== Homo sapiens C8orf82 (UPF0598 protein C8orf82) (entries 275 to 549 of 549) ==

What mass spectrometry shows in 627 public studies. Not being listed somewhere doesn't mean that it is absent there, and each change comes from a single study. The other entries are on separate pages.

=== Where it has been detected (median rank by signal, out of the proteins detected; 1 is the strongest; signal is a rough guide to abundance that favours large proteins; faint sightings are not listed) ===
- OV81.2 cells; #3600 of 7200 (1 study)
- monocyte-derived mature dendritic cells (Homo sapiens with Human alphaherpesvirus 2); #2600 of 3800 (1 study)
- THP-1 macrophages; #3100 of 5200 (4 studies, 1800 to 3200)
- SK-N-SH cells (Homo sapiens with Severe acute respiratory syndrome coronavirus 2); #2900 of 4600 (1 study)
- A2780 cells; #3700 of 7600 (2 studies, 3100 to 4300)
- MelJuSo cells; #3500 of 6700 (1 study)
- UM-UC-3 cells; #3100 of 5200 (1 study)
- skeletal muscle; #2800 of 4200 (3 studies, 1700 to 2800)
- THP-1 cells; #2900 of 4500 (4 studies, 1900 to 4200)
- high-grade glioma; #2900 of 4600 (1 study)
- monocyte-derived mature dendritic cells; #2700 of 3900 (1 study)
- A375 cells; #3900 of 8000 (4 studies, 3300 to 6200)
- Hep3B2.1-7 cells; #3600 of 6600 (1 study)
- pericytes; #3600 of 6500 (1 study)
- SET-2 cells; #3400 of 5900 (1 study)
- Huh7 cells (Homo sapiens with Severe acute respiratory syndrome coronavirus 2); #3900 of 7600 (1 study)
- dermal fibroblasts; #3800 of 7500 (2 studies, 3400 to 4300)
- SU.86.86 cells; #4000 of 7900 (1 study)
- MIA PaCa-2 cells; #3600 of 6400 (4 studies, 3400 to 4000)
- HCCLM3 cells; #3400 of 5800 (1 study)
- oral squamous cell carcinoma; #3000 of 4600 (1 study)
- MCF7 and T47D cells; #3900 of 7400 (1 study)
- retinal pigment epithelium; #3800 of 7100 (1 study)
- VCaP cells; #3600 of 6300 (2 studies, 3200 to 3900)
- liver sinusoidal endothelial cells; #3700 of 6800 (1 study)
- dental pulp stem cells; #3000 of 4400 (1 study)
- SKM-1 cells; #3500 of 6000 (1 study)
- pancreatic tumor; #4100 of 8200 (2 studies, 3900 to 4400)
- K562 cells; #3800 of 6900 (10 studies, middle half 2800 to 4300)
- IGROV1 cells; #3300 of 5200 (1 study)
- NIH:OVCAR-3 cells; #3200 of 4900 (1 study)
- THP-1 cells (Homo sapiens with Semliki Forest virus); #3200 of 4900 (1 study)
- cerebral cortex; #3500 of 5600 (3 studies, 3300 to 3700)
- SNU-423 cells; #3800 of 6600 (1 study)
- MRC-5 cells; #3600 of 5900 (1 study)
- CD34+ hematopoietic stem/progenitor cells; #3900 of 7000 (1 study)
- MCF10A cells; #3800 of 6800 (4 studies, 2000 to 4500)
- 293T cells (Homo sapiens with Severe acute respiratory syndrome coronavirus 2); #4000 of 7600 (1 study)
- HEK293 cells; #3900 of 7100 (18 studies, middle half 3400 to 4500)
- D283 Med cells; #4500 of 9600 (1 study)
- melanoma; #4000 of 7300 (3 studies, 2900 to 4300)
- 293T cells; #4000 of 7600 (1 study)
- valve interstitial cells; #4100 of 7600 (1 study)
- A549-ACE2 cells (Homo sapiens with Severe acute respiratory syndrome-related coronavirus); #3500 of 5700 (1 study)
- brain; #3300 of 5100 (3 studies, 2200 to 3900)
- astrocytes (Homo sapiens with Severe acute respiratory syndrome coronavirus 2); #3500 of 5600 (1 study)
- astrocytes (Homo sapiens with Human immunodeficiency virus 1 with Severe acute respiratory syndrome coronavirus 2); #3500 of 5600 (1 study)
- SK-N-BE(2)-C cells; #3200 of 4700 (1 study)
- A549-ACE2 cells; #3500 of 5700 (1 study)
- tumor; #3700 of 6200 (1 study)
- OCI-AML2 cells; #3700 of 6100 (1 study)
- HMC3 cells; #4200 of 8100 (2 studies, 3300 to 5100)
- MRC-5 cells (Homo sapiens with Simian adenovirus Y25 with Severe acute respiratory syndrome coronavirus 2); #3600 of 5900 (1 study)
- MM1 cells; #3500 of 5600 (4 studies, 3500 to 4400)
- Ramos cells; #3900 of 6700 (2 studies, 3100 to 4700)
- low-grade serous ovarian carcinoma cell lines; #3500 of 5500 (1 study)
- A549-ACE2 cells (Homo sapiens with Severe acute respiratory syndrome coronavirus 2); #3600 of 5700 (1 study)
- A431 cells; #4200 of 7900 (3 studies, 2000 to 4300)
- BLM cells; #4200 of 7700 (1 study)
- SK-MEL-2 cells; #3800 of 6600 (1 study)
- giant cell tumor of bone cells; #4000 of 7000 (1 study)
- SW620 cells; #3900 of 6700 (4 studies, 1700 to 4200)
- cerebral organoids; #3900 of 6800 (3 studies, 2100 to 4400)
- colon cancer cells; #3700 of 6100 (1 study)
- GP2d cells; #3800 of 6200 (1 study)
- pericytes (Homo sapiens with Severe acute respiratory syndrome coronavirus 2); #3900 of 6500 (1 study)
- MDA-MB-231 cells; #3900 of 6500 (10 studies, middle half 2800 to 4300)
- neural progenitor cells; #3900 of 6700 (2 studies, 2700 to 5200)
- SW480 cells; #4200 of 7400 (6 studies, 3300 to 4400)
- cancer cell lines; #3900 of 6600 (1 study)
- iPSC-derived retinal pigment epithelium; #4200 of 7600 (1 study)
- iPSC-derived myoblasts; #3700 of 5700 (1 study)
- QBI-293 cells; #4100 of 7000 (1 study)
- COR-L24 cells; #4500 of 8500 (1 study)
- Ewing sarcoma cells; #4200 of 7300 (1 study)
- SD-1 cells; #3700 of 5700 (1 study)
- pericytes (Homo sapiens with Human immunodeficiency virus 1 with Severe acute respiratory syndrome coronavirus 2); #4000 of 6500 (1 study)
- GSC456 glioblastoma stem cells; #4100 of 7000 (1 study)
- Panc 10.05 cells; #3700 of 5500 (1 study)
- ML-2 cells; #3800 of 5800 (1 study)
- NB4 cells; #3900 of 6000 (1 study)
- anterior lens capsule; #3700 of 5500 (1 study)
- KYSE-270 cells; #4600 of 8300 (1 study)
- BT-549 cells; #4300 of 7200 (2 studies, 3600 to 5000)
- Huh7 cells (Homo sapiens with MERS coronavirus); #4200 of 6900 (1 study)
- exocrine pancreas parenchyma; #3900 of 5900 (1 study)
- cholangiocytes; #4400 of 7500 (1 study)
- A549 cells (Homo sapiens with Simian adenovirus Y25 with Severe acute respiratory syndrome coronavirus 2); #4000 of 6400 (1 study)
- iPSC-derived neuronal cells; #4400 of 7600 (1 study)
- CA1 region of hippocampus; #3700 of 5300 (1 study)
- naive T cells; #3700 of 5400 (1 study)
- PLB-985 cells; #3900 of 5900 (1 study)
- synovial membrane; #4200 of 7000 (1 study)
- induced neurons; #4400 of 7600 (3 studies, 3600 to 4700)
- HAP1 cells; #4300 of 7100 (3 studies, 2800 to 5900)
- iPSC-derived astrocytes (Homo sapiens with JC polyomavirus); #4500 of 7600 (1 study)
- 1BR3-hTERT cells; #4400 of 7400 (1 study)
- cultured adipocytes; #4000 of 6000 (1 study)
- MD55A3 cells; #4500 of 7700 (1 study)
- OCI-AML5 cells; #4000 of 5900 (1 study)
- embryonic stem cells; #4700 of 8400 (2 studies, 3600 to 5900)
- HT-1080 cells; #4700 of 8200 (3 studies, 1700 to 5100)
- T47D cells; #4100 of 6200 (2 studies, 3700 to 4500)
- osteoblasts; #4400 of 7100 (1 study)
- transplanted colon organoids; #4400 of 6700 (1 study)
- LPS141 cells; #4900 of 8200 (1 study)
- SW1990 cells; #4500 of 7000 (1 study)
- osteosarcoma cells; #4600 of 7100 (1 study)
- T-ALL cells; #4700 of 7500 (1 study)
- MDA-MB-468 cells; #5100 of 8800 (2 studies, 3300 to 6900)
- BT-20 cells; #4900 of 8100 (1 study)
- glioma stem cells; #5100 of 8500 (2 studies, 3700 to 6400)
- Huh7 cells (Homo sapiens with SARS coronavirus); #4500 of 6500 (1 study)
- BE(2)-C cells; #4800 of 7400 (1 study)
- colon organoids; #4900 of 7500 (1 study)
- lentoid bodies; #5300 of 8700 (1 study)
- KM12 cells; #4600 of 6700 (1 study)
- TEX cells; #4700 of 6800 (1 study)
- bone marrow mesenchymal stem cells; #4800 of 7100 (1 study)
- SK-MEL-28 cells; #5900 of 11000 (1 study)
- NCI-H1568 cells; #4900 of 7200 (1 study)
- head and neck squamous cell carcinoma tumor; #5600 of 9200 (1 study)
- IMR-90 cells; #5100 of 7500 (1 study)
- embryoid bodies; #5900 of 9500 (1 study)
- kidney tubular epithelial cells; #5900 of 9200 (1 study)
- OPM-2 cells; #5500 of 8100 (1 study)
- HEK293 Flp-In cells; #5800 of 8400 (1 study)

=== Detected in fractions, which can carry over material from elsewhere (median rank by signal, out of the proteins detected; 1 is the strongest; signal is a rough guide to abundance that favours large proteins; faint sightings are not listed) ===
- THP-1 macrophages, lipid droplets; #28 of 1600 (1 study)
- U2OS cells, mitochondrial membranes; #390 of 3600 (1 study)
- SH-SY5Y cells, mitochondria; #520 of 3000 (1 study)
- liver, low-speed pellet; #590 of 3600 (1 study)
- U2OS cells, mitochondria; #450 of 2100 (1 study)
- K562 cells, mitochondria; #700 of 3100 (1 study)
- HEK293T cells, mitochondria; #730 of 2700 (2 studies, 700 to 750)
- U2OS cells, mitochondria-enriched membranes; #950 of 3900 (1 study)
- engineered vascular tissue, ECM-enriched extract (guanidine); #2200 of 7800 (1 study)

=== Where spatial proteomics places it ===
- mitochondrion; U2OS cells, NCI-H1975 cells, NCI-H2009 cells, Flp-In 293 cells, MRC-5 cells, HFFF2 cells, fibroblasts, liver, HEK293 cells, SGBS adipocytes, THP-1 cells, iNeurons, A549 cells

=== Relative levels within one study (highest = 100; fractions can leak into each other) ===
- bone cancer cell lines 100, prostate cancer cell lines 87, ovary cancer cell lines 81, autonomic ganglia cancer cell lines 68, down to thyroid cancer cells 31
- HCC1419 cells 100, MCF7 cells 36, T47D cells 34, MDA-MB-157 cells 34, down to HCC38 cells 26
- hepatocytes 100, hepatic stellate cells 7, Kupffer cells 5, liver sinusoidal endothelial cells 3
- RS4;11 cells 100, OCI-AML3 cells 94, MOLM-13 cells 86, EOL-1 cells 84, down to KG-1a cells 9
- SH-4 cells 100, SK-MEL-3 cells 58, SK-MEL-1 cells 51, RPMI-7951 cells 49, down to G-361 cells 41
- RPMI-8402 cells 100, COG-LL-355h cells 94, Kasumi-9 cells 73, SEM cells 69, down to COG-LL-394h cells 19
- TT cells 100, SU.86.86 cells 26, COR-L24 cells 23, KYSE-270 cells 17
- CAL-33 cells 100, SK-N-AS cells 68, Jurkat cells 35, HEK293T cells 27
- adipocytes 100, white adipose tissue 16, stromal vascular fraction 16
- U2OS cells 100, HCT116 cells 60, HEK293T cells 34, RPE1 cells 27
- HuH-1 cells 100, HepG2 cells 87, PH5CH hepatocytes 49, PLC/PRF/5 cells 49, down to HLF cells 21
- MCF7 cells 100, NCI-H2030 cells 71, Jurkat cells 43, NCI-H1975 cells 35, down to LPS141 cells 13
- AsPC-1 cells 100, PANC-1 cells 86, Panc 10.05 cells 51, HPAC cells 37, down to MIA PaCa-2 cells 19
- LNCaP cells 100, MCF7 cells 22, U2OS cells 16, RKO cells 15, down to K562 cells 4
- HuH-1 cells 100, HepG2 cells 86, PLC/PRF/5 cells 49, PH5CH cells 49, down to HLF cells 21
- GIN28 cells 100, astrocytes 84, GIN8 cells 49, GIN31 cells 43
- KURAMOCHI cells 100, OVSAHO cells 99, CaOV3 cells 51, NIH:OVCAR-3 cells 22, down to JHOC-5 cells 9
- fractions of MDA-MB-231 cells: motile vesicles 100, blebbisomes 47, small extracellular vesicles 16, large extracellular vesicles 9

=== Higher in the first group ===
- 6 Gy irradiation (48 h) vs untreated, in PBRM1 knockout cells [human 1BR3-hTERT immortalized fibroblasts]: 1.6-fold (n=2)
- 22Rv1 prostate cancer cells vs benign RWPE-1 cells, both in MEM [human 22Rv1 prostate cancer cells vs human RWPE-1 benign prostate epithelial cells]: 4-fold (n=3)
- tazemetostat vs DMSO, wild-type HIV-1 infection [human CD4+ T cells infected in vitro with wild-type HIV-1]: 1.5-fold (n=6)
- cortical organoids (IDMA medium) vs undifferentiated iPSCs [10-week cortical organoids differentiated from human induced pluripotent stem cells vs human induced pluripotent stem cells (UCLiOO017-A-1 line)]: 11-fold (n=3)
- cortical organoids (BrainPhys medium) vs undifferentiated iPSCs [10-week cortical organoids differentiated from human induced pluripotent stem cells vs human induced pluripotent stem cells (UCLiOO017-A-1 line)]: 12-fold (n=3)
- STM METTL3 inhibitor vs DMSO [cultured human cells]: 1.4-fold (n=4)
- rosiglitazone vs solvent control [adipocytes differentiated in culture from stromal vascular fraction cells of human subcutaneous adipose tissue]: 5.4-fold (n=7)
- doxycycline-induced EWSR1-FLI1 knockdown vs untreated [human EW-7 Ewing sarcoma cells with doxycycline-inducible EWSR1-FLI1 shRNA]: 2.1-fold (n=3)
- STIL vs FOXJ1-negative epithelium [laser-microdissected epithelial cells from human fallopian tube lesions and high-grade serous carcinoma]: 1.7-fold (n=8)
- p53 signature vs FOXJ1-negative epithelium [laser-microdissected epithelial cells from human fallopian tube lesions and high-grade serous carcinoma]: 1.9-fold (n=5)
- invasive carcinoma vs FOXJ1-negative epithelium [laser-microdissected epithelial cells from human fallopian tube lesions and high-grade serous carcinoma]: 2.4-fold (n=6)
- gefitinib-resistant HCC827/GR vs parental HCC827 [human HCC827 lung adenocarcinoma cells]: 1.6-fold (n=3)
- MRPS27 knockout vs wild type [human HEK293 cells]: 1.8-fold (n=4)
- narciclasine (24 h) vs DMSO [human HMC3 microglial cells]: 1.7-fold (n=3)
- Torin2 (24 h) vs DMSO [human HMC3 microglial cells]: 1.8-fold (n=3)
- miR-940 overexpression vs control pre-miR transfection [human HT-1080 fibrosarcoma cells]: 2-fold (n=4)
- replicative senescent vs proliferative [NP-40-insoluble fraction of human IMR90 lung fibroblasts]: 1.7-fold (n=4)
- replicative senescent vs proliferative, both ATP-supplemented [NP-40-insoluble fraction of human IMR90 lung fibroblasts]: 1.6-fold (n=4)
- Inflachromene (5 days) vs untreated [proliferative early-passage human IMR90 lung fibroblasts]: 2.6-fold (n=3)
- serum starvation (0.01% FBS, 1 day) vs complete medium [proliferative early-passage human IMR90 lung fibroblasts]: 2.3-fold (n=3)
- induced hepatocytes vs iPSCs, both control [induced hepatocytes differentiated from human iPSCs in culture vs human induced pluripotent stem cells]: 2.1-fold (n=5)
- Ngn2-induced neurons (18 days) vs hiPSCs [human hiPSC-derived Ngn2-induced neurons vs human hiPSCs]: 8.8-fold (n=2)
- day 8 vs day 0 of neuronal differentiation [H9 human embryonic stem cells differentiating into induced neurons by NGN2 induction]: 1.6-fold (n=2)
- day 10 vs day 0 of neuronal differentiation [H9 human embryonic stem cells differentiating into induced neurons by NGN2 induction]: 1.7-fold (n=2)
- day 12 vs day 0 of neuronal differentiation [H9 human embryonic stem cells differentiating into induced neurons by NGN2 induction]: 1.6-fold (n=2)
- FAM134A/B/C, TEX264 and CCPG1 quintuple knockout vs wild type [day-12 induced neurons derived from human H9 embryonic stem cells]: 2.3-fold (n=3); this study has 2 more such comparisons
- day 7 of neuronal induction vs undifferentiated iPSCs [human iPSC-derived cells carrying doxycycline-inducible NGN2, cultured feeder-free]: 3.1-fold (n=3)
- day 14 of neuronal induction vs undifferentiated iPSCs [human iPSC-derived cells carrying doxycycline-inducible NGN2, cultured feeder-free]: 3.1-fold (n=3)
- day 60 vs day 5 of maturation, wild type [human iPSC-derived cardiomyocytes]: 4.6-fold (n=3)
- day 60 vs day 5 of maturation, cTnC D65A mutant [human iPSC-derived cardiomyocytes]: 5.1-fold (n=3)
- day 17 of differentiation vs day 0 [human induced pluripotent stem cells differentiated into keratinocytes in culture]: 2-fold (n=5)
- day 7 of neuronal differentiation vs undifferentiated iPSCs [human KOLF2.1J iPSCs differentiated into neurons in culture]: 3-fold (n=5)
- day 10 of neuronal differentiation vs undifferentiated iPSCs [human KOLF2.1J iPSCs differentiated into neurons in culture]: 5.1-fold (n=5)
- day 14 of neuronal differentiation vs undifferentiated iPSCs [human KOLF2.1J iPSCs differentiated into neurons in culture]: 4.8-fold (n=5)
- day 21 of neuronal differentiation vs undifferentiated iPSCs [human KOLF2.1J iPSCs differentiated into neurons in culture]: 4.1-fold (n=5)
- day 28 of neuronal differentiation vs undifferentiated iPSCs [human KOLF2.1J iPSCs differentiated into neurons in culture]: 3.4-fold (n=5)
- day 7 of differentiation vs day 0 iPSCs [human Ff-I01 iPSCs differentiated into hepatocyte-like cells in 2D culture]: 1.5-fold (n=3)
- day 11 of differentiation vs day 0 iPSCs [human Ff-I01 iPSCs differentiated into hepatocyte-like cells in 2D culture]: 1.6-fold (n=3)
- day 13 of differentiation vs day 0 iPSCs [human Ff-I01 iPSCs differentiated into hepatocyte-like cells in 2D culture]: 2.7-fold (n=3)
- day 17 of differentiation vs day 0 iPSCs [human Ff-I01 iPSCs differentiated into hepatocyte-like cells in 2D culture]: 6.8-fold (n=2)
- day 21 of differentiation vs day 0 iPSCs [human Ff-I01 iPSCs differentiated into hepatocyte-like cells in 2D culture]: 5.2-fold (n=3)
- differentiation day 2 (48 h) vs proliferating myoblasts (day -1) [immortalized human KM155C25 skeletal muscle satellite cells]: 1.5-fold (n=3)
- differentiation day 3 (72 h) vs proliferating myoblasts (day -1) [immortalized human KM155C25 skeletal muscle satellite cells]: 1.4-fold (n=3)
- differentiation day 4 (96 h) vs proliferating myoblasts (day -1) [immortalized human KM155C25 skeletal muscle satellite cells]: 1.5-fold (n=3)
- hepatocellular carcinoma vs intrahepatic cholangiocarcinoma on normal liver [fresh-frozen tumour tissue from patients with liver or bile duct cancers]: 5-fold (n=6)
- apalutamide-resistant vs parental [human LNCaP prostate cancer cells grown as 3D organoids in matrix]: 1.8-fold (n=4)
- LNCaP prostate cancer cells vs benign RWPE-1 cells, both in MEM [human LNCaP prostate cancer cells vs human RWPE-1 benign prostate epithelial cells]: 2.5-fold (n=3)
- day 15 of differentiation vs day 0, wild type [human LUHMES cells differentiated towards neurons in culture]: 2.3-fold (n=3)
- 3T3-L1A-derived extracellular vesicles (2 µg/ml, 48 h) vs untreated [human MCF-7 breast cancer cells]: 1.8-fold (n=9)
- long-term estrogen-deprived (LTED) cells in their own estrogen-free medium vs parental cells in normal medium [human MCF7 breast cancer cells]: 1.5-fold (n=3)
- tamoxifen-resistant (TAMR) cells with 4-hydroxytamoxifen vs parental cells in normal medium [human MCF7 breast cancer cells]: 1.6-fold (n=3)
- long-term estrogen deprivation vs parental regular medium [human MCF7 breast cancer cells]: 1.6-fold (n=3)
- palbociclib (7 days) vs DMSO, in serum-containing medium [human MDA-MB-231 breast cancer cells]: 1.4-fold (n=2)
- 100 nM crenolanib vs DMSO control [human MOLM-14 acute myeloid leukemia cells]: 1.4-fold (n=3)
- crenolanib plus HPI-1 combination vs DMSO control [human MOLM-14 acute myeloid leukemia cells]: 1.4-fold (n=3)
- day 120 vs day 40 in hSYN1::dTomato+ neurons [hSYN1::dTomato-positive cells FACS-sorted from telencephalic organoids grown from human H9 dual reporter stem cells]: 1.4-fold (n=3)
- RMC-7977 (168 h) vs DMSO [human PANC-1 pancreatic cancer cells]: 1.7-fold (n=3)
- day 59 duct-like organoids vs day 13 pancreatic progenitors [pancreatic cells differentiated in vitro from human embryonic stem cell line HUES8]: 2.2-fold (n=3)
- 500 nM brequinar (7 days) vs DMSO [human PaTu-8902 pancreatic cancer cells]: 1.4-fold (n=3)
- 5 uM brequinar (24 h) vs DMSO [human PaTu-8988T pancreatic cancer cells]: 1.4-fold (n=3)
- PC3 prostate cancer cells vs benign RWPE-1 cells, both in MEM [human PC3 prostate cancer cells vs human RWPE-1 benign prostate epithelial cells]: 2.5-fold (n=3)
- day 8 vs day 0 of neuronal induction, 2D culture [human ReNcell neural stem cells differentiated into neurons]: 1.5-fold (n=2)
- day 18 vs day 0 of neuronal induction, 2D culture [human ReNcell neural stem cells differentiated into neurons]: 1.9-fold (n=2)
- day 8 vs day 0 of neuronal induction, 3D culture [human ReNcell neural stem cells differentiated into neurons]: 1.4-fold (n=2)
- day 18 vs day 0 of neuronal induction, 3D culture [human ReNcell neural stem cells differentiated into neurons]: 1.4-fold (n=2)
- differentiated vs undifferentiated, wild type [human SH-SY5Y neuroblastoma cells]: 2.9-fold (n=3)
- retinoic acid in 10% FBS for 6 days vs undifferentiated [human SH-SY5Y neuroblastoma cells]: 1.7-fold (n=3)
- retinoic acid then retinoic acid plus TPA in 3% FBS for 6 days vs undifferentiated [human SH-SY5Y neuroblastoma cells]: 1.5-fold (n=3)
- differentiation for 10 days vs undifferentiated, wild type [human SH-SY5Y neuroblastoma cells]: 1.9-fold (n=3)
- long-term endurance training vs untrained, in men [vastus lateralis skeletal muscle of adult men]: 1.4-fold (n=9)
- long-term endurance training vs untrained, in women [vastus lateralis skeletal muscle of adult women]: 1.8-fold (n=8)
- MVA infection with cytosine arabinoside (12 h) vs mock-infected (12 h) [PMA-differentiated human THP-1 macrophages]: 1.4-fold (n=2)
- PMA-differentiated M0 macrophages vs undifferentiated THP-1 monocytes [PMA-differentiated human THP-1 macrophages vs human THP-1 cells]: 2.1-fold (n=3)
- TA shRNA knockdown vs no knockdown, both with doxycycline for 9 days [human WaGa Merkel cell carcinoma cells]: 1.6-fold (n=3)

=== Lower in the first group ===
- SARS-CoV-2 infection (24 h) vs uninfected [human A549-ACE2 cells]: 1.3-fold (n=2)
- colorectal cancer vs adenoma [colorectal carcinoma tissue vs colorectal adenoma tissue]: 1.7-fold (n=30)
- 5 µM FRB44 vs untreated [patient-derived GNS166 glioma stem cells cultured as adherent neural stem cell cultures]: 2-fold (n=4)
- 5 µM FRB56 vs untreated [patient-derived GNS166 glioma stem cells cultured as adherent neural stem cell cultures]: 1.9-fold (n=4)
- GTPBP8 knockout vs wild type [mitochondria isolated from human HEK293 cells]: 2.9-fold (n=3)
- COX6B1 knockout vs wild type [human HEK293 cells]: 1.8-fold (n=3)
- ATP5F1B knockout vs wild type [human HEK293 cells]: 2.8-fold (n=3)
- SDHA knockout vs control [human HEK293 cells]: 1.8-fold (n=3)
- HNF4A DNA-binding domain deletion vs wild type, at day 9 [hepatic progenitor cells (day 9 of differentiation) derived from human embryonic stem cells]: 1.8-fold (n=4)
- 25 µM mitragynine (24 h) vs DMSO vehicle [human HT-29 colorectal adenocarcinoma cells]: 1.6-fold (n=5)
- 50 µM mitragynine (24 h) vs DMSO vehicle [human HT-29 colorectal adenocarcinoma cells]: 1.5-fold (n=5)
- alcohol-related cirrhosis vs healthy liver [RIPA-soluble protein fraction of human liver tissue]: 1.6-fold (n=11)
- TR-57 (150 nM, 48 h) vs DMSO vehicle [human MDA-MB-231 triple-negative breast cancer cells]: 3.8-fold (n=11)
- radioresistant OE33R vs parental radiosensitive OE33P [human OE33 oesophageal adenocarcinoma cells]: 1.6-fold (n=4)
- JWJ-01-306 (5 days) vs DMSO [human pancreatic ductal adenocarcinoma cells]: 1.8-fold (n=3)
- long-term zinc treatment vs untreated [human PC-3 prostate cancer cells]: 3.3-fold (n=3)
- signet ring carcinoma cells vs non-cancerous epithelial cells [laser-microdissected cells from formalin-fixed prostate tissue of a patient with signet ring cell carcinoma]: 2-fold (n=3)
- 48 h after enzymatic dissociation vs undissociated monolayer [human induced pluripotent stem cell-derived retinal pigment epithelium monolayers]: 1.3-fold (n=3)
- palbociclib alone (enlarged) vs palbociclib plus Torin1 for 6 days [human RPE1 cells arrested in G1 with palbociclib]: 1.7-fold (n=3)
- enlarged cells vs contact-inhibited cells, both in palbociclib for 6 days [human RPE1 cells arrested in G1 with palbociclib]: 1.3-fold (n=3)
- West Nile virus infection vs mock [human SK-N-SH neuroblastoma cells]: 2.8-fold (n=3)
- MZ1-resistant vs parental [human SUM159 breast cancer cells]: 1.6-fold (n=4)
- H2O2 (5 min) vs untreated [chromatin fraction of human U2OS cells]: 1.7-fold (n=4)
- H2O2 (20 min) vs untreated [chromatin fraction of human U2OS cells]: 2-fold (n=4)
- H2O2 (60 min) vs untreated [chromatin fraction of human U2OS cells]: 1.8-fold (n=4)

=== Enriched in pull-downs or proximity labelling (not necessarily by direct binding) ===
- NDUFA9 pull-down vs mitochondrial-targeted control, empty vector, DMSO [streptavidin pull-downs of mitochondrial fractions from human cultured cells expressing TurboID (BF) fusions]: 2.4-fold (n=3)
- ATP5A pull-down vs mitochondrial-targeted control, empty vector, DMSO [streptavidin pull-downs of mitochondrial fractions from human cultured cells expressing TurboID (BF) fusions]: 2-fold (n=3)
- GlcNAz labeling vs no GlcNAz [GlcNAz click-chemistry pull-downs from human HEK293T cells]: 5.7-fold (n=3)
- NUDT5 Y74F-3xFlag pull-down vs untagged control pull-down [anti-FLAG pull-downs from human HEK293T cells]: 2-fold (n=3, technical repeats)
- GFP-VPS4a pull-down vs GFP control pull-down [anti-GFP pull-downs from human U2OS cells]: 10-fold (n=3)

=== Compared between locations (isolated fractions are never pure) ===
- primary adipocytes vs stromal vascular fraction [Homo sapiens]: 5.6-fold higher (n=7)
- immune-enriched vs tumor-enriched cellular neighborhood [archival FFPE triple-negative breast cancer tissue, laser-microdissected cellular neighborhoods]: 2.1-fold lower (n=4)
- membrane/organelle fraction vs cytosol, resting cells [Homo sapiens CD4+ T cells]: 6.4-fold higher (n=3)
- FOXJ1-positive vs FOXJ1-negative epithelium [laser-microdissected epithelial cells from human fallopian tube lesions and high-grade serous carcinoma]: 2.2-fold lower (n=25)
- nuclear fraction vs cytoplasmic fraction [Homo sapiens HEK293F cells]: quantified only in cytoplasm input (n=4)
- hepatic stellate cells vs hepatocytes [Homo sapiens]: 14-fold lower (n=3)
- HepG2 cells vs PH5CH hepatocytes [Homo sapiens]: 1.7-fold higher (n=3)
- HLE cells vs PH5CH hepatocytes [Homo sapiens]: 2.1-fold lower (n=3)
- KURAMOCHI vs NIHOVCAR3 cells [Homo sapiens]: 4.4-fold higher (n=6)
- KURAMOCHI vs CAOV3 cells [Homo sapiens]: 1.9-fold higher (n=6)
- liver sinusoidal endothelial cells vs hepatocytes [Homo sapiens]: 31-fold lower (n=3)
- MoVes vs small EVs [extracellular vesicles from human MDA-MB-231 breast cancer cells]: 6.4-fold higher (n=3)
- hSYN1::dTomato+ neurons vs SOX2::EGFP+ progenitors at day 90 [Homo sapiens]: 1.5-fold higher (n=3)
- hSYN1::dTomato+ neurons vs SOX2::EGFP+ progenitors at day 120 [Homo sapiens]: 1.3-fold higher (n=3)
- PC3 vs 22RV1 cells, both vehicle controls in full medium [Homo sapiens]: 2.3-fold lower (n=2)
- SCC-25 cells vs HSC-6 cells [Homo sapiens]: 1.6-fold lower (n=3)